Mus musculus Sfxn2 (Sideroflexin-2) [Q925N2]

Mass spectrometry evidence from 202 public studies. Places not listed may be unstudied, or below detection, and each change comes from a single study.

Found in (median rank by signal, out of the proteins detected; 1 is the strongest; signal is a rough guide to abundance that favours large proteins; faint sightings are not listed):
- MIN6 cells: no. 190 of 8300 (1 study)
- blood myeloid cells: no. 280 of 6000 (1 study)
- hepatocytes: no. 750 of 6600 (3 studies, 740 to 2000)
- kidney tubules: no. 730 of 6100 (2 studies, 720 to 740)
- pancreas: no. 1400 of 7400 (2 studies, 1100 to 1600)
- kidney: no. 1300 of 5200 (24 studies, middle half 1000 to 2100)
- liver: no. 1300 of 4900 (81 studies, middle half 1100 to 1700)
- gastric epithelial cells: no. 1300 of 4400 (1 study)
- alveolar type 2 cells: no. 1200 of 3700 (1 study)
- glomerulus: no. 1400 of 5100 (2 studies, 1300 to 1600)
- kidney (Mus musculus with Mouse kidney parvovirus): no. 920 of 2100 (1 study)
- liver-recruited macrophages: no. 1400 of 4600 (1 study)
- pancreatic islets: no. 1800 of 7200 (4 studies, 1300 to 2400)
- sublingual gland: no. 1500 of 3900 (1 study)
- splenic red pulp macrophages: no. 1900 of 6400 (1 study)
- primary hepatocytes: no. 1900 of 4900 (2 studies, 1100 to 2800)
- submandibular gland: no. 1800 of 3900 (1 study)
- subcutaneous adipose tissue: no. 3000 of 8700 (1 study)
- visceral adipose tissue: no. 3200 of 8700 (1 study)
- glomeruli: no. 3400 of 9700 (1 study)
- immortalized bone marrow-derived macrophages: no. 2800 of 6300 (1 study)
- gonadal white adipocytes: no. 3100 of 7600 (1 study)
- naive CD4+ T cells: no. 2300 of 4200 (2 studies)
- epididymal white adipose tissue: no. 2900 of 6700 (2 studies, 2000 to 3800)
- Hepa 1-6 cells: no. 3200 of 7800 (1 study)
- ovary: no. 3200 of 7900 (1 study)
- lung: no. 3300 of 7900 (7 studies, 1300 to 5200)
- intestinal epithelial cells: no. 3200 of 7300 (1 study)
- brown adipose tissue: no. 3000 of 6000 (5 studies, 1300 to 3700)
- peritoneal macrophages: no. 3300 of 6800 (1 study)
- spleen: no. 3500 of 7800 (8 studies, middle half 2600 to 4300)
- stomach: no. 3500 of 7700 (3 studies, 2300 to 5000)
- small intestine: no. 3300 of 6900 (1 study)
- microglia: no. 3400 of 7400 (3 studies, 3100 to 5700)
- CD8+ T cells: no. 3400 of 6900 (7 studies, 2100 to 5300)
- RAW264.7 cells: no. 3200 of 6200 (1 study)
- T cells: no. 3200 of 6100 (1 study)
- sperm: no. 2700 of 4200 (1 study)
- colon epithelium (Mus musculus with Citrobacter rodentium): no. 3300 of 6300 (1 study)
- peritoneal mast cells: no. 2900 of 4700 (1 study)
- γδT17 cells: no. 3300 of 6100 (1 study)
- spleen B cells: no. 3300 of 5900 (2 studies, 2900 to 3700)
- cancer-associated fibroblasts: no. 3200 of 5500 (1 study)
- B cells: no. 3400 of 6000 (1 study)
- large intestine: no. 3800 of 7300 (1 study)
- mini-oocytes: no. 3500 of 6000 (1 study)
- activated CD4+ T cells: no. 3100 of 4600 (2 studies, 2900 to 3300)
- bone marrow inflammatory monocytes: no. 3700 of 6700 (1 study)
- spinal cord macrophages: no. 4300 of 8400 (1 study)
- intestine: no. 4200 of 8000 (1 study)
- brain endothelial cells: no. 3800 of 6400 (2 studies, 3500 to 4000)
- CD4+ T cells: no. 4000 of 7200 (4 studies, 3200 to 5100)
- testis: no. 4100 of 7200 (2 studies, 3800 to 4400)
- IMG microglial cells: no. 4300 of 7700 (2 studies, 4300 to 4400)
- J774A.1 cells: no. 3800 of 5900 (1 study)
- colon epithelial cells: no. 4100 of 6800 (3 studies, 2700 to 5200)
- colon: no. 4700 of 8800 (3 studies, 3800 to 5000)
- adipose tissue: no. 4100 of 6500 (1 study)
- embryonic fibroblasts: no. 4700 of 8200 (5 studies, 3800 to 5600)
- muscle stem cells: no. 4300 of 6900 (1 study)
- proximal colon: no. 4100 of 5900 (1 study)
- distal colon: no. 4200 of 6000 (1 study)
- cytotoxic T cells: no. 4600 of 6800 (2 studies, 4500 to 4600)
- ML-1 cells: no. 4600 of 7000 (1 study)
- fibroblasts: no. 5100 of 7900 (1 study)
- brain: no. 5900 of 11000 (1 study)
- bone marrow-derived macrophages: no. 5200 of 8000 (2 studies, 4900 to 5500)
- hepatoma cells: no. 5500 of 8600 (1 study)
- blood progenitor cells: no. 5600 of 8300 (1 study)

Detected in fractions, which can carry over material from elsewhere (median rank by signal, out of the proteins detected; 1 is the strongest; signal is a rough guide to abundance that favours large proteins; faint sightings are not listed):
- kidney, extracted fraction: no. 310 of 2300 (1 study)
- kidney tubular epithelial cells, mitochondria: no. 270 of 1400 (1 study)
- spleen, integral membranes: no. 440 of 2200 (1 study)
- kidney, mitochondria: no. 390 of 1600 (1 study)
- liver, cytoplasm: no. 810 of 6600 (1 study)
- kidney, integral membranes: no. 420 of 1700 (1 study)
- primary hepatocytes, insoluble fraction: no. 500 of 2200 (1 study)
- liver, mitochondria: no. 450 of 1600 (3 studies, 210 to 700)
- lung, integral membranes: no. 580 of 2200 (1 study)
- bone marrow, membranes: no. 2000 of 8500 (1 study)

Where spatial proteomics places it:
- mitochondrion: liver

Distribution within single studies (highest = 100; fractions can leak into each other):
- liver mitochondria 100, kidney mitochondria 7, heart mitochondria 1
- liver 100, kidney 99, brain 15
- kidney 100, lung 20, spleen 5, thymus 2
- liver 100, kidney 76, brain 20
- liver 100, stomach 77, kidney 68, large intestine 62, down to lung 39
- fractions of 4T1 cells: motile vesicles 100, 2800 g pellet 77, blebbisomes 54, small extracellular vesicles 19, down to large extracellular vesicles 19

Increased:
- Eif4a1 knockout vs wild type — splenic B cells from Cd23-cre mice activated for 24 h on CD40L-expressing feeder cells with IL-4 — 2.6× (n=3)
- MYCi361 vs untreated, both activated — primary B cells from mouse lymph nodes — 1.7× (n=3)
- CYLD-deficient vs wild-type, day 3 of reprogramming — mouse embryonic fibroblasts and early iPSC colonies during reprogramming with Yamanaka factors — 1.9× (n=3)
- CYLD-deficient vs wild-type, day 4 of reprogramming — mouse embryonic fibroblasts and early iPSC colonies during reprogramming with Yamanaka factors — 2× (n=3)
- 4 weeks vs 1 week of age — kidney of C57BL/6J mice — 2× (n=10)
- IMT vs vehicle, both on a high-fat diet — liver tissue of adult male C57BL/6N mice on a high-fat diet — 1.6× (n=3)
- IMT vs vehicle, both on a chow diet — ultrapure mitochondria isolated from liver of adult male C57BL/6N mice on a chow diet — 1.6× (n=3)
- IMT vs vehicle, both on a high-fat diet — ultrapure mitochondria isolated from liver of adult male C57BL/6N mice on a high-fat diet — 1.7× (n=3)
- Ndufs4 knockout vs non-targeting control — allograft tumors of mouse melanoma cells grown in C57BL/6 mice — 1.3× (n=4)
- 24 h 2D culture of primary hepatocytes vs whole liver — primary hepatocytes isolated from liver of adult male C57BL/6NTac mice and 2D-cultured vs liver of adult male C57BL/6NTac mice — 2.1× (n=8)
- Pkp2 conditional knockout vs control — right ventricle of mice — 1.4× (n=5)
- Mov10l1 conditional knockout vs littermate control — testes of adult mice — 2.8× (n=5)

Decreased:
- LPS + IL-4 stimulation vs naive — primary B cells from mouse lymph nodes, activated in culture — 1.9× (n=3)
- activated vs naive — primary B cells from mouse lymph nodes — 2.8× (n=3)
- LPS and IL-4 (24 h) vs naive — CD19+ B cells sorted from lymph nodes of adult C57BL/6 mice — 1.9× (n=3)
- TLR9 ligand added vs none, in wild-type B cells stimulated with anti-IgM and anti-CD40 — splenic CD23+ B cells from mice, purified and stimulated in vitro — 2.2× (n=4)
- TLR9 ligand added vs none, in Rock1 knockout B cells stimulated with anti-IgM and anti-CD40 — splenic CD23+ B cells from mice, purified and stimulated in vitro — 2.5× (n=4)
- anti-CD40 (40 h) vs naive — B cells purified from lymph nodes of adult C57BL/6 mice — 2.2× (n=3)
- anti-CD40 + IL-4 (40 h) vs naive — B cells purified from lymph nodes of adult C57BL/6 mice — 2.8× (n=3)
- anti-IgM (40 h) vs naive — B cells purified from lymph nodes of adult C57BL/6 mice — 4× (n=3)
- anti-IgM + anti-CD40 (40 h) vs naive — B cells purified from lymph nodes of adult C57BL/6 mice — 3.7× (n=3); this study has 2 more such comparisons
- CD3/CD28 stimulation for 48 h vs not stimulated, Foxk1 knockout — CD8+ T cells from wild-type mice — 2.4× (n=4)
- wild-type C. rodentium-attached cells (6 dpi) vs uninfected — EpCAM+ colonic epithelial cells sorted from distal colon of C57BL/6 mice — 1.7× (n=3)
- CRM12 C. rodentium-attached cells (6 dpi) vs uninfected — EpCAM+ colonic epithelial cells sorted from distal colon of C57BL/6 mice — 1.5× (n=3)
- Usp30 knockout vs wild type, IL-2 maintained — in vitro activated cytotoxic T lymphocytes from mouse, maintained in IL-2 — 2.9× (n=4)
- Usp30 knockout vs wild type, both restimulated with anti-CD3 for 4.5 h — in vitro activated cytotoxic T lymphocytes from mouse, maintained in IL-2 — 3.1× (n=4)
- Usp30 knockout vs wild type, both restimulated with anti-CD3 for 4.5 h plus cycloheximide — in vitro activated cytotoxic T lymphocytes from mouse, maintained in IL-2 — 3.1× (n=4)
- 24 h of epiblast-like cell induction vs untreated — mouse embryonic stem cells (E14TG2a) differentiated towards epiblast-like cells — 2× (n=4)
- 48 h of epiblast-like cell induction vs untreated — mouse embryonic stem cells (E14TG2a) differentiated towards epiblast-like cells — 2.3× (n=4)
- 72 h of epiblast-like cell induction vs untreated — mouse embryonic stem cells (E14TG2a) differentiated towards epiblast-like cells — 1.9× (n=4)
- medium from Atg7 knockout adipocytes vs medium from wild type adipocytes, both on high-fat diet — medium conditioned for 24 h by gonadal white adipose tissue adipocytes from high-fat-diet-fed mice — 1.8× (n=4)
- wild-type Citrobacter rodentium infection vs uninfected — intestinal epithelial cells isolated from the colon of mice — 1.3× (n=2)
- liver-specific Uox knockout vs control — kidney of mice with hepatocyte-specific Uox deletion and control mice — 1.7× (n=6)
- hepatocyte Tsc1 knockout with RagA GTP vs wild type — livers of adult female mice after 24 h fasting — 1.5× (n=4)
- hepatocyte-specific Atg7 knockout vs control — cytoplasmic fraction of livers from 3-month-old C57BL/6 mice — 2×
- hepatocyte Atg7 knockout with p62 S351A vs control — cytoplasmic fraction of livers from 3-month-old C57BL/6 mice — 2.8×
- IgE, IL-4 and IL-33 vs untreated — cultured primary mouse mast cells — 1.8× (n=4)

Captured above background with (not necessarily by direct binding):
- ATG7(2) pull-down vs empty vector pull-down — anti-FLAG pull-downs from Atg7 knockout mouse embryonic fibroblasts — quantified only in ATG7(2) bait (n=3)
- photocatalyst CAT-S labeling vs no-catalyst control — streptavidin pull-downs of mitochondrial proximity-labeled proteins from dissociated kidney cells of healthy C57BL/6 mice — 2.7× (n=3)

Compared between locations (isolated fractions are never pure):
- MoVes vs small EVs — extracellular vesicles from mouse 4T1 breast cancer cells — 5.9× higher (n=3)
- MoVes vs large EVs — extracellular vesicles from mouse 4T1 breast cancer cells — 4.5× higher (n=3)
- kidney vs liver — Mus musculus mitochondria — 12× lower (n=5)
- kidney vs brain — Mus musculus — 6.3× higher (n=2)
- kidney vs brain — Mus musculus — 3.7× higher (n=2)
- kidney vs liver, ZT7 — Mus musculus nuclear extract — 1.5× lower (n=3)
- liver vs heart — Mus musculus mitochondria — 420× higher (n=5)
- liver vs brain — Mus musculus — 6.5× higher (n=2)
- liver vs brain — Mus musculus — 4.9× higher (n=2)
- lung vs kidney — Mus musculus — 5.7× lower (n=3)
- lung vs liver — Mus musculus membranes — quantified only in Liver untreated (n=3)
- lung vs liver, ZT10 — Mus musculus nuclear extract — quantified only in Liver ZT10 (n=3)
- sorted mast cells vs total peritoneal exudate cells — Mus musculus — 2.8× higher (n=6)
- thymus vs spleen — Mus musculus — 3.4× lower (n=3)